Rattus norvegicus Muscarinic acetylcholine receptor M1 (Chrm1)

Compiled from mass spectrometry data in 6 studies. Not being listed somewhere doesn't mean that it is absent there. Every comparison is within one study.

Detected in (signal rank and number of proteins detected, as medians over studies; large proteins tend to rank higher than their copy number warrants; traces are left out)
• hippocampus [no. 2600 of 8000 (3 studies, 1700 to 4100)]
• lateral septum [no. 2100 of 3800 (1 study)]
• cerebral cortex [no. 2700 of 3900 (1 study)]
• frontal cortex [no. 4300 of 6700 (1 study)]